LOC100808237 K Homology domain-containing protein, Glycine max

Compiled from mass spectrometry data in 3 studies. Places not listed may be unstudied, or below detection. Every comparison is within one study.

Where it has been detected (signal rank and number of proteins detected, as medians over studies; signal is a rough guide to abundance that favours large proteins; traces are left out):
* leaf  #1900 of 7200 (1 study)
* radicle  #1800 of 3100 (1 study)
* root  #2500 of 5500 (1 study)